## Proteins captured by biotinylated helminth TGM4 from J774A.1 mouse macrophages

TGM4 is a TGF-β mimic secreted by the nematode Heligmosomoides polygyrus. It activates SMAD signalling in macrophages but not in fibroblasts. It binds TβRI with high affinity but TβRII only weakly, and it depends on additional surface co-receptors for its activity. Biotin-tagged TGM4 was added to the mouse macrophage line J774A.1, bound proteins were captured on streptavidin-type beads, and these were compared with control pull-downs without the bait.

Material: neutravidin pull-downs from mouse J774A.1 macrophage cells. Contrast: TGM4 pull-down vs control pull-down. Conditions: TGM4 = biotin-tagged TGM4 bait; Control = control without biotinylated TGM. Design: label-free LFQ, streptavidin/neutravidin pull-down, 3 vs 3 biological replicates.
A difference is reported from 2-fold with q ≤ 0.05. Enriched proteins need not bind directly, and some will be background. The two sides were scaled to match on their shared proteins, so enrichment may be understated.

Of 209 proteins tested, 5 were enriched.

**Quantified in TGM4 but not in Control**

| Gene name | Replicates detected |
| --- | --- |
| Gpsm3 | 3/3 |
| Cd72 | 3/3 |
| Itga4 | 3/3 |
| Tgfbr1 | 3/3 |
| Nrp1 | 3/3 |

Integrin α4 (CD49d) and neuropilin-1 were captured. The study proposes both as TGM4 co-receptors on macrophages, and they were captured along with TGF-β receptor type I, which TGM4 binds tightly. The G-protein subunit Gαi2, its binding partner GPSM3 and the lectin CD72 were also enriched.